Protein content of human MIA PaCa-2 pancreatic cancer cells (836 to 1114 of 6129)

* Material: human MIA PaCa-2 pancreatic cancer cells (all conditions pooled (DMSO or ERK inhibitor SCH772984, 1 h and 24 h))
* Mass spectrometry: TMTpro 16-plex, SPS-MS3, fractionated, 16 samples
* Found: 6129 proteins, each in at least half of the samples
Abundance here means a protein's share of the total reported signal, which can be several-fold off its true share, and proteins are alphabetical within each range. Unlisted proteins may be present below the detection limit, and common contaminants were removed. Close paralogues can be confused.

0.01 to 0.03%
gene	protein_name
ABCF2	ATP-binding cassette sub-family F member 2
ACTR1A	Alpha-centractin
ACTR2	Actin-related protein 2
ADNP	Activity-dependent neuroprotector homeobox protein
ADRM1	Proteasomal ubiquitin receptor ADRM1
AHCTF1	Protein ELYS
AHSA1	Activator of 90 kDa heat shock protein ATPase homolog 1
AKAP9	A-kinase anchor protein 9
AKR1C1	Aldo-keto reductase family 1 member C1
AKR7A2	Aflatoxin B1 aldehyde reductase member 2
ALDH1B1	Aldehyde dehydrogenase X, mitochondrial
ALDH3A2	Aldehyde dehydrogenase family 3 member A2
ALYREF	THO complex subunit 4
ANAPC5	Anaphase-promoting complex subunit 5
ANXA11	Annexin A11
AP1G1	AP-1 complex subunit gamma-1
AP1M1	AP-1 complex subunit mu-1
APIP	Methylthioribulose-1-phosphate dehydratase
ARF6	ADP-ribosylation factor 6
ARL3	ADP-ribosylation factor-like protein 3
ARPC3	Actin-related protein 2/3 complex subunit 3
ATAD3A	ATPase family AAA domain-containing protein 3A
ATP13A1	Endoplasmic reticulum transmembrane helix translocase
ATP5F1C	ATP synthase F(1) complex subunit gamma, mitochondrial
ATP6V1A	V-type proton ATPase catalytic subunit A
BAG3	BAG family molecular chaperone regulator 3
BAG6	Large proline-rich protein BAG6
BANF1	Barrier-to-autointegration factor
BCAS2	Pre-mRNA-splicing factor SPF27
BCAT2	Branched-chain-amino-acid aminotransferase, mitochondrial
BICD2	Protein bicaudal D homolog 2
BIRC6	Dual E2 ubiquitin-conjugating enzyme/E3 ubiquitin-protein ligase BIRC6
BMS1	Ribosome biogenesis protein BMS1 homolog
BOP1	Ribosome biogenesis protein BOP1
BRIX1	Ribosome biogenesis protein BRX1 homolog
BSG	Basigin
CALD1	Caldesmon
CAPG	Macrophage-capping protein
CD2AP	CD2-associated protein
CEP170	Centrosomal protein of 170 kDa
CERT1	Ceramide transfer protein
CHCHD3	MICOS complex subunit MIC19
CHMP4B	Charged multivesicular body protein 4b
CIAPIN1	Anamorsin
CIT	Citron Rho-interacting kinase
CMAS	N-acylneuraminate cytidylyltransferase
CNN2	Calponin-2
CNP	2',3'-cyclic-nucleotide 3'-phosphodiesterase
COX4I1	Cytochrome c oxidase subunit 4 isoform 1, mitochondrial
COX7A2	Cytochrome c oxidase subunit 7A2, mitochondrial
CPSF6	Cleavage and polyadenylation specificity factor subunit 6
CRKL	Crk-like protein
CRYZ	Quinone oxidoreductase
CSNK2A2	Casein kinase II subunit alpha'
CSNK2B	Casein kinase II subunit beta
CTPS1	CTP synthase 1
CTSB	Cathepsin B
CTSC	Dipeptidyl peptidase 1
CUL3	Cullin-3
CYB5R3	NADH-cytochrome b5 reductase 3
DAZAP1	DAZ-associated protein 1
DBNL	Drebrin-like protein
DDX19A	ATP-dependent RNA helicase DDX19A
DDX27	Probable ATP-dependent RNA helicase DDX27
DDX41	Probable ATP-dependent RNA helicase DDX41
DEK	Protein DEK
DENR	Density-regulated protein
DFFA	DNA fragmentation factor subunit alpha
DHX29	ATP-dependent RNA helicase DHX29
DLST	Dihydrolipoyllysine-residue succinyltransferase component of 2-oxoglutarate dehydrogenase complex, mitochondrial
DNAJB11	DnaJ homolog subfamily B member 11
DNAJC2	DnaJ homolog subfamily C member 2
DOCK7	Dedicator of cytokinesis protein 7
DPYD	Dihydropyrimidine dehydrogenase [NADP(+)]
DTYMK	Thymidylate kinase
DUT	Deoxyuridine 5'-triphosphate nucleotidohydrolase, mitochondrial
DYNC1I2	Cytoplasmic dynein 1 intermediate chain 2
ECE1	Endothelin-converting enzyme 1
EIF1AX/EIF1AY	Eukaryotic translation initiation factor 1A, X-chromosomal
EIF2A	Eukaryotic translation initiation factor 2A
EIF3F	Eukaryotic translation initiation factor 3 subunit F
EIF3H	Eukaryotic translation initiation factor 3 subunit H
ELAVL1	ELAV-like protein 1
EML4	Echinoderm microtubule-associated protein-like 4
ERLIN2	Erlin-2
ERO1A	ERO1-like protein alpha
EXOSC10	Exosome complex component 10
FAF2	FAS-associated factor 2
FARSA	Phenylalanine--tRNA ligase alpha subunit
FLOT2	Flotillin-2
FTSJ3	pre-rRNA 2'-O-ribose RNA methyltransferase FTSJ3
FUS	RNA-binding protein FUS
G3BP2	Ras GTPase-activating protein-binding protein 2
GGCT	Gamma-glutamylcyclotransferase
GGH	Gamma-glutamyl hydrolase
GIGYF2	GRB10-interacting GYF protein 2
GLB1	Beta-galactosidase
GLG1	Golgi apparatus protein 1
GLOD4	Glyoxalase domain-containing protein 4
GNE	Bifunctional UDP-N-acetylglucosamine 2-epimerase/N-acetylmannosamine kinase
GNPNAT1	Glucosamine 6-phosphate N-acetyltransferase
GOLGA3	Golgin subfamily A member 3
GRWD1	Glutamate-rich WD repeat-containing protein 1
GSN	Gelsolin
H1-0	Histone H1.0
H2AZ2/H2AZ1	Histone H2A.V
HDAC1	Histone deacetylase 1
HDGFL2	Hepatoma-derived growth factor-related protein 2
HEATR3	HEAT repeat-containing protein 3
HINT1	Adenosine 5'-monophosphoramidase HINT1
HK2	Hexokinase-2
HM13	Signal peptide peptidase
HMGN2	Non-histone chromosomal protein HMG-17
HNRNPLL	Heterogeneous nuclear ribonucleoprotein L-like
HPCAL1/HPCA	Hippocalcin-like protein 1
HTRA2	Serine protease HTRA2, mitochondrial
IDE	Insulin-degrading enzyme
INF2	Inverted formin-2
JPT1	Jupiter microtubule associated homolog 1
KATNIP	Katanin-interacting protein
KDM1A	Lysine-specific histone demethylase 1A
KDM3B	Lysine-specific demethylase 3B
LRBA	Lipopolysaccharide-responsive and beige-like anchor protein
LRRC47	Leucine-rich repeat-containing protein 47
LUC7L2	Putative RNA-binding protein Luc7-like 2
LUC7L3	Luc7-like protein 3
MAP2K2	Dual specificity mitogen-activated protein kinase kinase 2
MCTS1	Malignant T-cell-amplified sequence 1
MIA3	Transport and Golgi organization protein 1 homolog
MPHOSPH10	U3 small nucleolar ribonucleoprotein protein MPP10
MRPL37	Large ribosomal subunit protein mL37
MRPS23	Small ribosomal subunit protein mS23
MTA2	Metastasis-associated protein MTA2
MTDH	Protein LYRIC
MTPN	Myotrophin
NAA10	N-alpha-acetyltransferase 10
NAA50	N-alpha-acetyltransferase 50
NDUFS1	NADH-ubiquinone oxidoreductase 75 kDa subunit, mitochondrial
NEK9	Serine/threonine-protein kinase Nek9
NHERF2	Na(+)/H(+) exchange regulatory cofactor NHE-RF2
NME1	Nucleoside diphosphate kinase A
NMT1	Glycylpeptide N-tetradecanoyltransferase 1
NOC2L	Nucleolar complex protein 2 homolog
NOC4L	Nucleolar complex protein 4 homolog
NOL11	Nucleolar protein 11
NOSIP	Nitric oxide synthase-interacting protein
NUP153	Nuclear pore complex protein Nup153
NUP50	Nuclear pore complex protein Nup50
NUTF2	Nuclear transport factor 2
OGT	UDP-N-acetylglucosamine--peptide N-acetylglucosaminyltransferase 110 kDa subunit
OSBP	Oxysterol-binding protein 1
PABPC4	Polyadenylate-binding protein 4
PBK	Lymphokine-activated killer T-cell-originated protein kinase
PCM1	Pericentriolar material 1 protein
PCNP	PEST proteolytic signal-containing nuclear protein
PDCD5	Programmed cell death protein 5
PDXDC1	Pyridoxal-dependent decarboxylase domain-containing protein 1
PFKM	ATP-dependent 6-phosphofructokinase, muscle type
PGAM5	Serine/threonine-protein phosphatase PGAM5, mitochondrial
PGM1	Phosphoglucomutase-1
PHIP	PH-interacting protein
PICALM	Phosphatidylinositol-binding clathrin assembly protein
PKN2	Serine/threonine-protein kinase N2
PLAA	Phospholipase A-2-activating protein
PLPBP	Pyridoxal phosphate homeostasis protein
POFUT1	GDP-fucose protein O-fucosyltransferase 1
POLR1A	DNA-directed RNA polymerase I subunit RPA1
POR	NADPH--cytochrome P450 reductase
PPME1	Protein phosphatase methylesterase 1
PPP1R9B	Neurabin-2
PPP2R2A	Serine/threonine-protein phosphatase 2A 55 kDa regulatory subunit B alpha isoform
PRDX4	Peroxiredoxin-4
PRKAR2A	cAMP-dependent protein kinase type II-alpha regulatory subunit
PRPF19	Pre-mRNA-processing factor 19
PRPF31	U4/U6 small nuclear ribonucleoprotein Prp31
PRPF4	U4/U6 small nuclear ribonucleoprotein Prp4
PSMA3	Proteasome subunit alpha type-3
PSMB1	Proteasome subunit beta type-1
PSMD12	26S proteasome non-ATPase regulatory subunit 12
PSMD4	26S proteasome non-ATPase regulatory subunit 4
PSMD7	26S proteasome non-ATPase regulatory subunit 7
PTCD3	Small ribosomal subunit protein mS39
PTGES2	Prostaglandin E synthase 2
PTMS	Parathymosin
PTPA	Serine/threonine-protein phosphatase 2A activator
RAB14	Ras-related protein Rab-14
RAB2A	Ras-related protein Rab-2A
RAB3GAP1	Rab3 GTPase-activating protein catalytic subunit
RAB5C	Ras-related protein Rab-5C
RABEP1	Rab GTPase-binding effector protein 1
RBM4	RNA-binding protein 4
RIF1	Telomere-associated protein RIF1
RO60	RNA-binding protein RO60
ROCK1	Rho-associated protein kinase 1
RPL36	Large ribosomal subunit protein eL36
RPL38	Large ribosomal subunit protein eL38
RPS14	Small ribosomal subunit protein uS11
RPS21	Small ribosomal subunit protein eS21
RPS25	Small ribosomal subunit protein eS25
RRS1	Ribosome biogenesis regulatory protein homolog
S100A2	Protein S100-A2
SAFB2	Scaffold attachment factor B2
SARNP	SAP domain-containing ribonucleoprotein
SART1	U4/U6.U5 tri-snRNP-associated protein 1
SCP2	Sterol carrier protein 2
SDF4	45 kDa calcium-binding protein
SEC24C	Protein transport protein Sec24C
SEPTIN11	Septin-11
SF1	Splicing factor 1
SF3B6	Splicing factor 3B subunit 6
SGTA	Small glutamine-rich tetratricopeptide repeat-containing protein alpha
SLC25A1	Tricarboxylate transport protein, mitochondrial
SLC25A3	Solute carrier family 25 member 3
SNU13	NHP2-like protein 1
SNW1	SNW domain-containing protein 1
SRM	Spermidine synthase
SRRM1	Serine/arginine repetitive matrix protein 1
SRSF2	Serine/arginine-rich splicing factor 2
SRSF4	Serine/arginine-rich splicing factor 4
SRSF7	Serine/arginine-rich splicing factor 7
SRSF9	Serine/arginine-rich splicing factor 9
SSR4	Translocon-associated protein subunit delta
STOML2	Stomatin-like protein 2, mitochondrial
STT3A	Dolichyl-diphosphooligosaccharide--protein glycosyltransferase subunit STT3A
SUB1	Activated RNA polymerase II transcriptional coactivator p15
SUCLA2	Succinate--CoA ligase [ADP-forming] subunit beta, mitochondrial
SUGT1	Protein SGT1 homolog
SUPT5H	Transcription elongation factor SPT5
SYMPK	Symplekin
TBL3	Transducin beta-like protein 3
TCERG1	Transcription elongation regulator 1
TEX10	Testis-expressed protein 10
THOP1	Thimet oligopeptidase
TIMM44	Mitochondrial import inner membrane translocase subunit TIM44
TOMM22	Mitochondrial import receptor subunit TOM22 homolog
TOMM34	Mitochondrial import receptor subunit TOM34
TOMM40	Mitochondrial import receptor subunit TOM40 homolog
TOP2B	DNA topoisomerase 2-beta
TOR1AIP1	Torsin-1A-interacting protein 1
TP53	Cellular tumor antigen p53
TPD52L2	Tumor protein D54
TRIO	Triple functional domain protein
TRIP13	Pachytene checkpoint protein 2 homolog
TRMT10C	tRNA methyltransferase 10 homolog C
TSN	Translin
TSR1	Pre-rRNA-processing protein TSR1 homolog
TTC1	Tetratricopeptide repeat protein 1
TWF1	Twinfilin-1
TXLNA	Alpha-taxilin
TXNL1	Thioredoxin-like protein 1
U2SURP	U2 snRNP-associated SURP motif-containing protein
UACA	Uveal autoantigen with coiled-coil domains and ankyrin repeats
UBE2M	NEDD8-conjugating enzyme Ubc12
UBE2O	(E3-independent) E2 ubiquitin-conjugating enzyme
UBE2V1	Ubiquitin-conjugating enzyme E2 variant 1
UBR5	E3 ubiquitin-protein ligase UBR5
UFD1	Ubiquitin recognition factor in ER-associated degradation protein 1
UFM1	Ubiquitin-fold modifier 1
UQCRC1	Cytochrome b-c1 complex subunit 1, mitochondrial
UQCRQ	Cytochrome b-c1 complex subunit 8
UROD	Uroporphyrinogen decarboxylase
USO1	General vesicular transport factor p115
USP10	Ubiquitin carboxyl-terminal hydrolase 10
UTP14A	U3 small nucleolar RNA-associated protein 14 homolog A
WBP11	WW domain-binding protein 11
WDHD1	WD repeat and HMG-box DNA-binding protein 1
WDR3	WD repeat-containing protein 3
WDR36	WD repeat-containing protein 36
WDR43	WD repeat-containing protein 43
WNK1	Serine/threonine-protein kinase WNK1
XPNPEP1	Xaa-Pro aminopeptidase 1
XPOT	Exportin-T
YBX3	Y-box-binding protein 3
YLPM1	YLP motif-containing protein 1
YTHDF2	YTH domain-containing family protein 2
YWHAH	14-3-3 protein eta
ZC3H14	Zinc finger CCCH domain-containing protein 14
ZC3H18	Zinc finger CCCH domain-containing protein 18
ZMPSTE24	CAAX prenyl protease 1 homolog